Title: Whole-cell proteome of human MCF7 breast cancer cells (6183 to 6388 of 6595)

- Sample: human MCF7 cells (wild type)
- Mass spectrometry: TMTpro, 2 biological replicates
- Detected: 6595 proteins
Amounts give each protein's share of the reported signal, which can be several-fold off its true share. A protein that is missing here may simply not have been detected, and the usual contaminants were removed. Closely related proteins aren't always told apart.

6183. DOCK8 [Q8NF50]; 6 ppm
6184. TIMMDC1 [Q9NPL8]; 6 ppm
6185. DESI2 [Q9BSY9]; 6 ppm
6186. LDLR [P01130]; 6 ppm
6187. VEZT [Q9HBM0]; 5.9 ppm
6188. SOS2 [Q07890]; 5.9 ppm
6189. TAOK2 [Q9UL54]; 5.9 ppm
6190. CCDC102A [Q96A19]; 5.9 ppm
6191. ADCY6 [O43306]; 5.9 ppm
6192. SLITRK4 [Q8IW52]; 5.9 ppm
6193. TULP3 [O75386]; 5.9 ppm
6194. SMCR8 [Q8TEV9]; 5.9 ppm
6195. XPA [P23025]; 5.9 ppm
6196. SMAD5 [Q99717]; 5.9 ppm
6197. NIN [Q8N4C6]; 5.8 ppm
6198. CYP4F22 [Q6NT55]; 5.8 ppm
6199. HS6ST2 [Q96MM7]; 5.8 ppm
6200. PSEN1 [P49768]; 5.8 ppm
6201. CDS2 [O95674]; 5.8 ppm
6202. CIAO2A [Q9H5X1]; 5.8 ppm
6203. FHIP1B [Q8N612]; 5.8 ppm
6204. SNX7 [Q9UNH6]; 5.8 ppm
6205. TSPAN9 [O75954]; 5.7 ppm
6206. PIGL [Q9Y2B2]; 5.7 ppm
6207. NLRC3 [Q7RTR2]; 5.7 ppm
6208. MBOAT2 [Q6ZWT7]; 5.7 ppm
6209. TARBP2 [Q15633]; 5.7 ppm
6210. OSBPL5 [Q9H0X9]; 5.7 ppm
6211. RAD51D [O75771]; 5.6 ppm
6212. RGS19 [P49795]; 5.6 ppm
6213. MTBP [Q96DY7]; 5.6 ppm
6214. MCL1 [Q07820]; 5.6 ppm
6215. CIZ1 [Q9ULV3]; 5.6 ppm
6216. DDHD2 [O94830]; 5.6 ppm
6217. SPART [Q8N0X7]; 5.6 ppm
6218. ZNF407 [Q9C0G0]; 5.6 ppm
6219. GRB7 [Q14451]; 5.6 ppm
6220. RASA4B [C9J798]; 5.6 ppm
6221. STAMBPL1 [Q96FJ0]; 5.6 ppm
6222. SLC15A4 [Q8N697]; 5.6 ppm
6223. ADGRG6 [Q86SQ4]; 5.6 ppm
6224. USP46 [P62068]; 5.5 ppm
6225. SINHCAF [Q9NP50]; 5.5 ppm
6226. GPATCH11 [Q8N954]; 5.5 ppm
6227. GTSE1 [Q9NYZ3]; 5.5 ppm
6228. HSD17B8 [Q92506]; 5.5 ppm
6229. CSNK1E [P49674]; 5.4 ppm
6230. POLR1H [Q9P1U0]; 5.4 ppm
6231. PRKD2 [Q9BZL6]; 5.4 ppm
6232. PPP1R35 [Q8TAP8]; 5.4 ppm
6233. URGCP [Q8TCY9]; 5.4 ppm
6234. ZFP91 [Q96JP5]; 5.4 ppm
6235. TMEM223 [A0PJW6]; 5.4 ppm
6236. ADAT3 [Q96EY9]; 5.4 ppm
6237. RAB15 [P59190]; 5.4 ppm
6238. MLLT1 [Q03111]; 5.4 ppm
6239. TUBAL3 [A6NHL2]; 5.4 ppm
6240. EEPD1 [Q7L9B9]; 5.3 ppm
6241. BORCS5 [Q969J3]; 5.3 ppm
6242. KLHL36 [Q8N4N3]; 5.3 ppm
6243. UBASH3B [Q8TF42]; 5.3 ppm
6244. RABAC1 [Q9UI14]; 5.3 ppm
6245. NOMO2 [Q5JPE7]; 5.3 ppm
6246. NOPCHAP1 [Q8N5I9]; 5.3 ppm
6247. DHX33 [Q9H6R0]; 5.3 ppm
6248. NHSL2 [Q5HYW2]; 5.3 ppm
6249. POMT1 [Q9Y6A1]; 5.2 ppm
6250. RFX3 [P48380]; 5.2 ppm
6251. ZBTB1 [Q9Y2K1]; 5.2 ppm
6252. ZKSCAN8 [Q15776]; 5.2 ppm
6253. HSPG2 [P98160]; 5.2 ppm
6254. C1orf226 [A1L170]; 5.2 ppm
6255. KDM8 [Q8N371]; 5.2 ppm
6256. MYO10 [Q9HD67]; 5.2 ppm
6257. TNFRSF10B [O14763]; 5.1 ppm
6258. PPP1R15B [Q5SWA1]; 5.1 ppm
6259. TMEM179B [Q7Z7N9]; 5.1 ppm
6260. TMEM38B [Q9NVV0]; 5.1 ppm
6261. ZNF28 [P17035]; 5.1 ppm
6262. CNNM2 [Q9H8M5]; 5.1 ppm
6263. BET1L [Q9NYM9]; 5.1 ppm
6264. PUDP [Q08623]; 5.1 ppm
6265. AR [P10275]; 5.1 ppm
6266. UNC119 [Q13432]; 5 ppm
6267. RASAL1 [O95294]; 5 ppm
6268. CARNMT1 [Q8N4J0]; 5 ppm
6269. CERS6 [Q6ZMG9]; 5 ppm
6270. FAM204A [Q9H8W3]; 5 ppm
6271. HECW2 [Q9P2P5]; 5 ppm
6272. PRAG1 [Q86YV5]; 5 ppm
6273. NEIL2 [Q969S2]; 5 ppm
6274. ZNF516 [Q92618]; 5 ppm
6275. DENND4B [O75064]; 5 ppm
6276. GOLT1B [Q9Y3E0]; 5 ppm
6277. MYSM1 [Q5VVJ2]; 5 ppm
6278. ASXL2 [Q76L83]; 5 ppm
6279. IL27RA [Q6UWB1]; 5 ppm
6280. PHRF1 [Q9P1Y6]; 4.9 ppm
6281. CEP76 [Q8TAP6]; 4.9 ppm
6282. KIF5A [Q12840]; 4.9 ppm
6283. AJUBA [Q96IF1]; 4.9 ppm
6284. ERF [P50548]; 4.9 ppm
6285. MED27 [Q6P2C8]; 4.9 ppm
6286. EIF2AK3 [Q9NZJ5]; 4.9 ppm
6287. RLF [Q13129]; 4.9 ppm
6288. CAPS [Q13938]; 4.9 ppm
6289. FAM89A [Q96GI7]; 4.9 ppm
6290. SIMC1 [Q8NDZ2]; 4.9 ppm
6291. H2BC26 [Q8N257]; 4.9 ppm
6292. RNF149 [Q8NC42]; 4.9 ppm
6293. CHCHD4 [Q8N4Q1]; 4.8 ppm
6294. LRRC45 [Q96CN5]; 4.8 ppm
6295. PPFIBP2 [Q8ND30]; 4.8 ppm
6296. MVB12B [Q9H7P6]; 4.8 ppm
6297. TAF5 [Q15542]; 4.7 ppm
6298. SHROOM1 [Q2M3G4]; 4.7 ppm
6299. FBXO33 [Q7Z6M2]; 4.7 ppm
6300. DENND4A [Q7Z401]; 4.7 ppm
6301. NAALADL2 [Q58DX5]; 4.7 ppm
6302. HSPB8 [Q9UJY1]; 4.7 ppm
6303. ZNRF2 [Q8NHG8]; 4.7 ppm
6304. ELF2 [Q15723]; 4.7 ppm
6305. PROCR [Q9UNN8]; 4.6 ppm
6306. NAIP [Q13075]; 4.6 ppm
6307. DNASE1L1 [P49184]; 4.6 ppm
6308. TMEM79 [Q9BSE2]; 4.6 ppm
6309. COQ8A [Q8NI60]; 4.6 ppm
6310. PREX2 [Q70Z35]; 4.6 ppm
6311. RRAGA [Q7L523]; 4.5 ppm
6312. UBAC2 [Q8NBM4]; 4.5 ppm
6313. CCNT2 [O60583]; 4.5 ppm
6314. ESRRA [P11474]; 4.5 ppm
6315. FBXW2 [Q9UKT8]; 4.4 ppm
6316. SAV1 [Q9H4B6]; 4.4 ppm
6317. TMEM132A [Q24JP5]; 4.4 ppm
6318. DNAAF2 [Q9NVR5]; 4.4 ppm
6319. CBLL1 [Q75N03]; 4.4 ppm
6320. TGFB1 [P01137]; 4.4 ppm
6321. NUMBL [Q9Y6R0]; 4.4 ppm
6322. CLSTN1 [O94985]; 4.4 ppm
6323. SESTD1 [Q86VW0]; 4.3 ppm
6324. ANKRD40 [Q6AI12]; 4.3 ppm
6325. GRB10 [Q13322]; 4.3 ppm
6326. CFAP418 [Q96NL8]; 4.3 ppm
6327. PUS3 [Q9BZE2]; 4.3 ppm
6328. CDC34 [P49427]; 4.3 ppm
6329. TEDC1 [Q86SX3]; 4.3 ppm
6330. RABL2B [Q9UNT1]; 4.3 ppm
6331. SIGIRR [Q6IA17]; 4.3 ppm
6332. CWC25 [Q9NXE8]; 4.3 ppm
6333. ZNF445 [P59923]; 4.3 ppm
6334. TTC14 [Q96N46]; 4.3 ppm
6335. FANCB [Q8NB91]; 4.3 ppm
6336. TCEA2 [Q15560]; 4.2 ppm
6337. MEA1 [Q16626]; 4.2 ppm
6338. MTMR4 [Q9NYA4]; 4.2 ppm
6339. AHCYL2 [Q96HN2]; 4.2 ppm
6340. ANK2 [Q01484]; 4.2 ppm
6341. MITD1 [Q8WV92]; 4.2 ppm
6342. TBCEL [Q5QJ74]; 4.2 ppm
6343. ARHGAP32 [A7KAX9]; 4.1 ppm
6344. ATP6V1G1 [O75348]; 4.1 ppm
6345. SEMA4D [Q92854]; 4.1 ppm
6346. PYGO2 [Q9BRQ0]; 4.1 ppm
6347. CUTC [Q9NTM9]; 4.1 ppm
6348. ZC3H8 [Q8N5P1]; 4.1 ppm
6349. MGAT1 [P26572]; 4.1 ppm
6350. TOP1MT [Q969P6]; 4.1 ppm
6351. TMC4 [Q7Z404]; 4.1 ppm
6352. OPA3 [Q9H6K4]; 4.1 ppm
6353. DEGS1 [O15121]; 4.1 ppm
6354. CLGN [O14967]; 4.1 ppm
6355. IL10RB [Q08334]; 4 ppm
6356. POLL [Q9UGP5]; 4 ppm
6357. SIDT2 [Q8NBJ9]; 4 ppm
6358. C6orf47 [O95873]; 4 ppm
6359. FOXRED2 [Q8IWF2]; 4 ppm
6360. HYCC2 [Q8IXS8]; 4 ppm
6361. PARP10 [Q53GL7]; 4 ppm
6362. AZI2 [Q9H6S1]; 4 ppm
6363. ORC6 [Q9Y5N6]; 4 ppm
6364. MBTPS1 [Q14703]; 4 ppm
6365. FIRRM [Q9NSG2]; 4 ppm
6366. TLE1 [Q04724]; 3.9 ppm
6367. CDIN1 [Q9Y2V0]; 3.9 ppm
6368. GTPBP3 [Q969Y2]; 3.9 ppm
6369. MMAA [Q8IVH4]; 3.9 ppm
6370. FOXJ3 [Q9UPW0]; 3.9 ppm
6371. KDM4A [O75164]; 3.8 ppm
6372. LRP8 [Q14114]; 3.8 ppm
6373. CPAP [Q9HC77]; 3.8 ppm
6374. NPAT [Q14207]; 3.8 ppm
6375. NCAPH2 [Q6IBW4]; 3.8 ppm
6376. TMUB2 [Q71RG4]; 3.8 ppm
6377. TUBE1 [Q9UJT0]; 3.8 ppm
6378. NOVA1 [P51513]; 3.8 ppm
6379. CHSY1 [Q86X52]; 3.8 ppm
6380. PHF20L1 [A8MW92]; 3.7 ppm
6381. POC1A [Q8NBT0]; 3.7 ppm
6382. RNF126 [Q9BV68]; 3.7 ppm
6383. IQSEC2 [Q5JU85]; 3.7 ppm
6384. GDE1 [Q9NZC3]; 3.7 ppm
6385. TMEM131L [A2VDJ0]; 3.7 ppm
6386. SEC14L2 [O76054]; 3.6 ppm
6387. NOCT [Q9UK39]; 3.6 ppm
6388. SEPSECS [Q9HD40]; 3.6 ppm